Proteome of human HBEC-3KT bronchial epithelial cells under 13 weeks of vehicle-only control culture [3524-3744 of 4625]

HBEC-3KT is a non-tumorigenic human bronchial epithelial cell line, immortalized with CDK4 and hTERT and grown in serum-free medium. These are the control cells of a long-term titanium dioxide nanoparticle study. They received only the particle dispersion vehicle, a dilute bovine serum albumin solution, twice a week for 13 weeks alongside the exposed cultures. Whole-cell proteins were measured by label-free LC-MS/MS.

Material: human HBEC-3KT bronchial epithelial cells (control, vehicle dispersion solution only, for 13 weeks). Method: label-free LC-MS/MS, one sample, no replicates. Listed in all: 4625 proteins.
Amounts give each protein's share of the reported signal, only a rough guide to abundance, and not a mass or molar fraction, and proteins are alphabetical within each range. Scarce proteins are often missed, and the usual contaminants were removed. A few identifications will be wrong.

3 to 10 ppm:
ACAP2 [Q15057]
ADD3 [Q9UEY8]
AKT2 [P31751]
ALG1 [Q9BT22]
ALS2CL [Q60I27]
ANKLE2 [Q86XL3]
ANKRD28 [O15084]
ANO10 [Q9NW15]
APOOL [Q6UXV4]
ARHGEF10 [O15013]
ARID1B [Q8NFD5]
ARMC10 [Q8N2F6]
ARMH3 [Q5T2E6]
ASAP2 [O43150]
ATE1 [O95260]
ATG5 [Q9H1Y0]
ATRX [P46100]
AURKA [O14965]
AXL [P30530]
BIN3 [Q9NQY0]
BLOC1S2 [Q6QNY1]
BRK1 [Q8WUW1]
C6orf47 [O95873]
CDC123 [O75794]
CDC42BPG [Q6DT37]
CDS2 [O95674]
CEP290 [O15078]
CHD1 [O14646]
CIZ1 [Q9ULV3]
CLPTM1L [Q96KA5]
COBLL1 [Q53SF7]
CORO2A [Q92828]
COX7A2L [O14548]
CSNK1E [P49674]
DAB2IP [Q5VWQ8]
DCAF1 [Q9Y4B6]
DCBLD1 [Q8N8Z6]
DCTN6 [O00399]
DDR1 [Q08345]
DDX51 [Q8N8A6]
DEGS1 [O15121]
DIAPH3 [Q9NSV4]
DNAJB12 [Q9NXW2]
DNAJC17 [Q9NVM6]
DOCK9 [Q9BZ29]
DPCD [Q9BVM2]
DPY30 [Q9C005]
DUSP12 [Q9UNI6]
EARS2 [Q5JPH6]
EFCAB5 [A4FU69]
ELMOD2 [Q8IZ81]
EML3 [Q32P44]
ENY2 [Q9NPA8]
EPN1 [Q9Y6I3]
EPPK1 [P58107]
EPS8 [Q12929]
ERAL1 [O75616]
ERC2 [O15083]
ERGIC3 [Q9Y282]
EXOSC5 [Q9NQT4]
FADD [Q13158]
FAM111A [Q96PZ2]
FLRT3 [Q9NZU0]
FMR1 [Q06787]
FOXK1 [P85037]
FTL [P02792]
GALNT7 [Q86SF2]
GATD1 [Q8NB37]
GINS3 [Q9BRX5]
GOLPH3 [Q9H4A6]
GPT2 [Q8TD30]
GRHL2 [Q6ISB3]
GSTZ1 [O43708]
GTF2B [Q00403]
HDDC2 [Q7Z4H3]
HDDC3 [Q8N4P3]
HEATR3 [Q7Z4Q2]
HEXA [P06865]
HIKESHI [Q53FT3]
HINT2 [Q9BX68]
HS2ST1 [Q7LGA3]
IFT81 [Q8WYA0]
IL1RN [P18510]
INTS1 [Q8N201]
INTS7 [Q9NVH2]
IPO8 [O15397]
KIAA0319 [Q5VV43]
KIF13A [Q9H1H9]
KIF3B [O15066]
LGALSL [Q3ZCW2]
LIG3 [P49916]
LMF2 [Q9BU23]
LNPK [Q9C0E8]
LRCH1 [Q9Y2L9]
LRWD1 [Q9UFC0]
LSM12 [Q3MHD2]
LSR [Q86X29]
LYN [P07948]
LYPLAL1 [Q5VWZ2]
MAPK9 [P45984]
MED12 [Q93074]
METTL2B/METTL2A [Q6P1Q9]
MFAP1 [P55081]
MID1IP1 [Q9NPA3]
MOCS3 [O95396]
MPC2 [O95563]
MRPL16 [Q9NX20]
MRPL30 [Q8TCC3]
MRPL35 [Q9NZE8]
MRPS14 [O60783]
MST1R [Q04912]
MT-ND1 [P03886]
MYD88 [Q99836]
MYO9B [Q13459]
MZT2A/MZT2B [Q6P582]
NAA35 [Q5VZE5]
NCK2 [O43639]
NDUFA3 [O95167]
NEDD4L [Q96PU5]
NELFCD [Q8IXH7]
NME7 [Q9Y5B8]
NOL8 [Q76FK4]
NRP1 [O14786]
NSUN5 [Q96P11]
NUDT15 [Q9NV35]
OSBPL2 [Q9H1P3]
OSGEP [Q9NPF4]
P3H1 [Q32P28]
PAAF1 [Q9BRP4]
PALS2 [Q9NZW5]
PANK4 [Q9NVE7]
PARG [Q86W56]
PARP14 [Q460N5]
PBRM1 [Q86U86]
PCNP [Q8WW12]
PHAX [Q9H814]
PHIP [Q8WWQ0]
PIAS2/PIAS1 [O75928]
PIH1D1 [Q9NWS0]
PIK3C3 [Q8NEB9]
PIK3R4 [Q99570]
PINX1/SOX7 [Q96BK5]
PIP4K2B [P78356]
PLBD2 [Q8NHP8]
PLEKHA5 [Q9HAU0]
PLK1 [P53350]
PLP2 [Q04941]
PLXNA1 [Q9UIW2]
POGZ [Q7Z3K3]
POLR3A [O14802]
POMP [Q9Y244]
POP7 [O75817]
POU2F1 [P14859]
PPP1R9A [Q9ULJ8]
PRKD2 [Q9BZL6]
PRPS1 [P60891]
PSMB9 [P28065]
PSMG3 [Q9BT73]
PSMG4 [Q5JS54]
PTGR2 [Q8N8N7]
PUDP [Q08623]
RAB34 [Q9BZG1]
RAB8B [Q92930]
RAMAC [Q9BTL3]
RAPGEF6 [Q8TEU7]
RBBP6 [Q7Z6E9]
RBFOX2 [O43251]
RNASEH2A [O75792]
RNF7 [Q9UBF6]
RPAP1 [Q9BWH6]
RPRD1A [Q96P16]
RRM2B [Q7LG56]
SDE2 [Q6IQ49]
SELENOS [Q9BQE4]
SENP3 [Q9H4L4]
SH3BP5L [Q7L8J4]
SLC20A2 [Q08357]
SLC38A1 [Q9H2H9]
SMTN [P53814]
SNX18 [Q96RF0]
SPTY2D1 [Q68D10]
STAU2 [Q9NUL3]
SUGP2 [Q8IX01]
SULT1A4/SULT1A3 [P0DMN0]
SUMF1 [Q8NBK3]
TBC1D23 [Q9NUY8]
TDRP [Q86YL5]
TEAD4/TEAD2 [Q15561]
TEX264 [Q9Y6I9]
THG1L [Q9NWX6]
TLE5 [Q08117]
TMEM11 [P17152]
TMEM192 [Q8IY95]
TMEM209 [Q96SK2]
TOX4 [O94842]
TRAPPC12 [Q8WVT3]
TRAPPC8 [Q9Y2L5]
TRIM21 [P19474]
TRIM32 [Q13049]
TRIM5 [Q9C035]
TRIP4 [Q15650]
TSR3 [Q9UJK0]
TSTD1 [Q8NFU3]
TTK [P33981]
TYMS [P04818]
UBXN7 [O94888]
UQCC1 [Q9NVA1]
URI1 [O94763]
UXS1 [Q8NBZ7]
VIRMA [Q69YN4]
VTI1B [Q9UEU0]
WDR33 [Q9C0J8]
WDR48 [Q8TAF3]
YIF1B [Q5BJH7]
YIPF4 [Q9BSR8]
YPEL5 [P62699]
YRDC [Q86U90]
ZC3HC1 [Q86WB0]
ZFYVE16 [Q7Z3T8]
ZGPAT [Q8N5A5]
ZNF593 [O00488]